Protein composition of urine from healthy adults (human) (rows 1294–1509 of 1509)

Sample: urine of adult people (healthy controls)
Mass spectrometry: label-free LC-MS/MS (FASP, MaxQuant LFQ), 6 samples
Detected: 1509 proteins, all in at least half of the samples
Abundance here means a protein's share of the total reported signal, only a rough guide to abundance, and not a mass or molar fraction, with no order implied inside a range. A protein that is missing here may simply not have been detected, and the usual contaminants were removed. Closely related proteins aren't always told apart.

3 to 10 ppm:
gene,accession,name
ABHD14A-ACY1,C9JMV9,Aminoacylase-1
ACO1,P21399,Cytoplasmic aconitate hydratase
AIF1L,Q9BQI0,Allograft inflammatory factor 1-like
AQP1,P29972,Aquaporin-1
ARPC5,O15511,Actin-related protein 2/3 complex subunit 5
ATP6V1B2,P21281,"V-type proton ATPase subunit B, brain isoform"
BPIFB1,Q8TDL5,BPI fold-containing family B member 1
CAPN1,P07384,Calpain-1 catalytic subunit
CAPN5,O15484,Calpain-5
CAPZA1,P52907,F-actin-capping protein subunit alpha-1
CCT8,P50990,T-complex protein 1 subunit theta
CD163L1,Q9NR16,Scavenger receptor cysteine-rich type 1 protein M160
CLTB,P09497,Clathrin light chain B
COL2A1,P02458,Collagen alpha-1(II) chain
CSF1R,P07333,Macrophage colony-stimulating factor 1 receptor
DPP3,Q9NY33,Dipeptidyl peptidase 3
DSG3,P32926,Desmoglein-3
EFHD2,Q96C19,EF-hand domain-containing protein D2
EFNA4,P52798,Ephrin-A4
EVPL,Q92817,Envoplakin
FAM171A1,Q5VUB5,Protein FAM171A1
FDX1,P10109,"Adrenodoxin, mitochondrial"
FGFR4,P22455,Fibroblast growth factor receptor 4
FLRT1,Q9NZU1,Leucine-rich repeat transmembrane protein FLRT1
GKN1,Q9NS71,Gastrokine-1
GLTP,Q9NZD2,Glycolipid transfer protein
GNPTG,Q9UJJ9,N-acetylglucosamine-1-phosphotransferase subunit gamma
GSTT1,P30711,Glutathione S-transferase theta-1
HLA-DMB,P28068,"HLA class II histocompatibility antigen, DM beta chain"
HMGB1,P09429,High mobility group protein B1
HPRT1,P00492,Hypoxanthine-guanine phosphoribosyltransferase
HSPB6,O14558,Heat shock protein beta-6
ITGAM,P11215,Integrin alpha-M
KIR2DL1/KIR2DS5,P43626,Killer cell immunoglobulin-like receptor 2DL1
KLK10,O43240,Kallikrein-10
KLRB1,Q12918,Killer cell lectin-like receptor subfamily B member 1
LBP,P18428,Lipopolysaccharide-binding protein
LGMN,Q99538,Legumain
LILRB1,A8MVE2,Leukocyte immunoglobulin like receptor B1
LRRFIP1,Q32MZ4,Leucine-rich repeat flightless-interacting protein 1
MNDA,P41218,Myeloid cell nuclear differentiation antigen
MRC1,P22897,Macrophage mannose receptor 1
MT2A/MT1G,P02795,Metallothionein-2
MTURN,Q8N3F0,Maturin
NFASC,O94856,Neurofascin
NPC1L1,Q9UHC9,NPC1-like intracellular cholesterol transporter 1
NPHS2,Q9NP85,Podocin
NTRK2,Q16620,BDNF/NT-3 growth factors receptor
NUDT5,Q9UKK9,ADP-sugar pyrophosphatase
PACSIN2,Q9UNF0,Protein kinase C and casein kinase substrate in neurons protein 2
PLCG2,P16885,"1-phosphatidylinositol 4,5-bisphosphate phosphodiesterase gamma-2"
PON1,P27169,Serum paraoxonase/arylesterase 1
PRADC1,Q9BSG0,Protease-associated domain-containing protein 1
PROC,P04070,Vitamin K-dependent protein C
PROS1,P07225,Vitamin K-dependent protein S
PRRT3,Q5FWE3,Proline-rich transmembrane protein 3
PSAT1,Q9Y617,Phosphoserine aminotransferase
PSMD2,Q13200,26S proteasome non-ATPase regulatory subunit 2
PXDN,Q92626,Peroxidasin homolog
RCN1,Q15293,Reticulocalbin-1
RNASE3,P12724,Eosinophil cationic protein
RNASE6,Q93091,Ribonuclease K6
RRAS2,P62070,Ras-related protein R-Ras2
SCG2,P13521,Secretogranin-2
SELENOP,P49908,Selenoprotein P
SLC36A2,Q495M3,Proton-coupled amino acid transporter 2
SNAP23,O00161,Synaptosomal-associated protein 23
SOD2,P04179,"Superoxide dismutase [Mn], mitochondrial"
ST13P4/ST13/ST13P5,Q8IZP2,Putative protein FAM10A4
TAGLN,Q01995,Transgelin
THBS2,P35442,Thrombospondin-2
TMEM132A,Q24JP5,Transmembrane protein 132A
TPM2,P07951,Tropomyosin beta chain
TPMT,P51580,Thiopurine S-methyltransferase
TRBC2/TRBC1,A0A5B9,T cell receptor beta constant 2
UCHL1,P09936,Ubiquitin carboxyl-terminal hydrolase isozyme L1
VDAC1,P21796,Non-selective voltage-gated ion channel VDAC1
VPS37D,Q86XT2,Vacuolar protein sorting-associated protein 37D

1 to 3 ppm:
gene,protein id,description
ACTR2,P61160,Actin-related protein 2
ADGRL3,E7EMR3,Latrophilin-3
AKR7A3,O95154,Aldo-keto reductase family 7 member A3
ALDH1L1,O75891,Cytosolic 10-formyltetrahydrofolate dehydrogenase
ANGPTL3,Q9Y5C1,Angiopoietin-related protein 3
ARL15,Q9NXU5,ADP-ribosylation factor-like protein 15
ATP6V1D,Q9Y5K8,V-type proton ATPase subunit D
BPGM,P07738,Bisphosphoglycerate mutase
C5,P01031,Complement C5
CARHSP1,Q9Y2V2,Calcium-regulated heat-stable protein 1
CCDC150,Q8NCX0,Coiled-coil domain-containing protein 150
CCL15,Q16663,C-C motif chemokine 15
CFHR3,Q02985,Complement factor H-related protein 3
CFHR4,Q92496,Complement factor H-related protein 4
CHI3L1,P36222,Chitinase-3-like protein 1
CPZ,Q66K79,Carboxypeptidase Z
CRKL,P46109,Crk-like protein
CYFIP2/CYFIP1,Q96F07,Cytoplasmic FMR1-interacting protein 2
DBNL,Q9UJU6,Drebrin-like protein
DDB1,Q16531,DNA damage-binding protein 1
E7ETN3,E7ETN3,Complement C2
EDA2R,Q9HAV5,Tumor necrosis factor receptor superfamily member 27
EIF4B,P23588,Eukaryotic translation initiation factor 4B
ENOPH1,Q9UHY7,Enolase-phosphatase E1
ENSA,O43768,Alpha-endosulfine
EPHA10,Q5JZY3,Ephrin type-A receptor 10
EPHX2,P34913,Bifunctional epoxide hydrolase 2
F10,P00742,Coagulation factor X
F13B,P05160,Coagulation factor XIII B chain
F7,P08709,Coagulation factor VII
FABP4,P15090,"Fatty acid-binding protein, adipocyte"
FAM25G/FAM25C/FAM25A,B3EWG6,Protein FAM25G
FAM3D,Q96BQ1,Protein FAM3D
FDPS,P14324,Farnesyl pyrophosphate synthase
FGL1,Q08830,Fibrinogen-like protein 1
GCA,P28676,Grancalcin
GDA,Q9Y2T3,Guanine deaminase
GK/GK3,P32189,Glycerol kinase
GLUL,P15104,Glutamine synthetase
GNA13,Q14344,Guanine nucleotide-binding protein subunit alpha-13
GNAI1,P63096,Guanine nucleotide-binding protein G(i) subunit alpha-1
GNAI3,P08754,Guanine nucleotide-binding protein G(i) subunit alpha-3
GOLIM4,O00461,Golgi integral membrane protein 4
GPC6,Q9Y625,Glypican-6
GPX4,P36969,Phospholipid hydroperoxide glutathione peroxidase GPX4
H1-0,P07305,Histone H1.0
H2AC14/H2AC12/H2AJ/…,Q99878,Histone H2A type 1-J
H4C1,P62805,Histone H4
HBD,P02042,Hemoglobin subunit delta
HDGF,P51858,Hepatoma-derived growth factor
HLA-DRA,P01903,"HLA class II histocompatibility antigen, DR alpha chain"
HNRNPA2B1,P22626,Heterogeneous nuclear ribonucleoproteins A2/B1
HNRNPM,P52272,Heterogeneous nuclear ribonucleoprotein M
IDUA,P35475,Alpha-L-iduronidase
IGFBP1,P08833,Insulin-like growth factor-binding protein 1
IGHV4-39,P01824,Immunoglobulin heavy variable 4-39
IGKV1-17,P01599,Immunoglobulin kappa variable 1-17
IGLV3-12,A0A075B6K2,Immunoglobulin lambda variable 3-12
IL7R,P16871,Interleukin-7 receptor subunit alpha
ISM2,Q6H9L7,Isthmin-2
KAZALD1,Q96I82,Kazal-type serine protease inhibitor domain-containing protein 1
KIRREL2,Q6UWL6,Kin of IRRE-like protein 2
KLKB1,P03952,Plasma kallikrein
LIPA,P38571,Lysosomal acid lipase/cholesteryl ester hydrolase
LRP11,Q86VZ4,Low-density lipoprotein receptor-related protein 11
LRRN4CL,Q8ND94,LRRN4 C-terminal-like protein
MERTK,Q12866,Tyrosine-protein kinase Mer
MFAP5,Q13361,Microfibrillar-associated protein 5
MIOX,Q9UGB7,Inositol oxygenase
MLEC,Q14165,Malectin
MLN,P12872,Promotilin
MSMP,Q1L6U9,Prostate-associated microseminoprotein
MUC4,Q99102,Mucin-4
NAXE,Q8NCW5,NAD(P)H-hydrate epimerase
NDRG1,Q92597,Protein NDRG1
NOTCH1,P46531,Neurogenic locus notch homolog protein 1
NPR1,P16066,Atrial natriuretic peptide receptor 1
NRP2,O60462,Neuropilin-2
PCDH17,O14917,Protocadherin-17
PGM1,P36871,Phosphoglucomutase-1
PGM2,Q96G03,Phosphopentomutase
PLBD1,Q6P4A8,Phospholipase B-like 1
PLXNA1,Q9UIW2,Plexin-A1
PSME2,Q9UL46,Proteasome activator complex subunit 2
PTTG1IP,P53801,Pituitary tumor-transforming gene 1 protein-interacting protein
PTX3,P26022,Pentraxin-related protein PTX3
RAB2A,P61019,Ras-related protein Rab-2A
RENBP,P51606,N-acylglucosamine 2-epimerase
SCN1B,Q07699,Sodium channel regulatory subunit beta-1
SELENOF,O60613,Selenoprotein F
SERPINB5,P36952,Serpin B5
SKP1,P63208,S-phase kinase-associated protein 1
SLC5A12,Q1EHB4,Sodium-coupled monocarboxylate transporter 2
SLC6A19,Q695T7,Sodium-dependent neutral amino acid transporter B(0)AT1
SLC8A1,P32418,Sodium/calcium exchanger 1
SLC8A2,Q9UPR5,Sodium/calcium exchanger 2
SPR,P35270,Sepiapterin reductase
SPRING1,Q9H741,SREBP regulating gene protein
ST6GAL1,P15907,"Beta-galactoside alpha-2,6-sialyltransferase 1"
TFG,Q92734,Protein TFG
TNFRSF17,Q02223,Tumor necrosis factor receptor superfamily member 17
TNFSF12/TNFSF13,O43508,Tumor necrosis factor ligand superfamily member 12
TP53I3,Q53FA7,Quinone oxidoreductase PIG3
UPB1,Q9UBR1,Beta-ureidopropionase
VAPA,Q9P0L0,Vesicle-associated membrane protein-associated protein A
VPS25,Q9BRG1,Vacuolar protein-sorting-associated protein 25
VPS37C,A5D8V6,Vacuolar protein sorting-associated protein 37C
WDR1,O75083,WD repeat-containing protein 1
WSCD1,Q658N2,Sialate:O-sulfotransferase 1
YBX3,P16989,Y-box-binding protein 3
ZNF587B/ZNF552/ZNF814,E7ETH6,Zinc finger protein 587B

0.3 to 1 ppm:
gene,accession,name
ADGRF1,Q5T601,Adhesion G-protein coupled receptor F1
ARF6,P62330,ADP-ribosylation factor 6
ARL3,P36405,ADP-ribosylation factor-like protein 3
BST2,Q10589,Bone marrow stromal antigen 2
C4BPA,P04003,C4b-binding protein alpha chain
CC2D1A,Q6P1N0,Coiled-coil and C2 domain-containing protein 1A
COL5A1,P20908,Collagen alpha-1(V) chain
CPB1,P15086,Carboxypeptidase B
CRELD1,Q96HD1,Protein disulfide isomerase CRELD1
F9,P00740,Coagulation factor IX
FABP6,P51161,Gastrotropin
FCN3,O75636,Ficolin-3
HPR,P00739,Haptoglobin-related protein
LTA4H,P09960,Leukotriene A-4 hydrolase
LYSMD3,Q7Z3D4,LysM and putative peptidoglycan-binding domain-containing protein 3
MMP3,P08254,Stromelysin-1
NAMPT,P43490,Nicotinamide phosphoribosyltransferase
PAK4,O96013,Serine/threonine-protein kinase PAK 4
PARP1,P09874,Poly [ADP-ribose] polymerase 1
PSMB3,P49720,Proteasome subunit beta type-3
PSPH,P78330,Phosphoserine phosphatase
RAB32,Q13637,Ras-related protein Rab-32
SAA1,P0DJI8,Serum amyloid A-1 protein
SLCO4C1,Q6ZQN7,Solute carrier organic anion transporter family member 4C1
SNED1,Q8TER0,"Sushi, nidogen and EGF-like domain-containing protein 1"
TLR2,O60603,Toll-like receptor 2

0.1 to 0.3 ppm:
gene name,accession,protein
CPB2,Q96IY4,Carboxypeptidase B2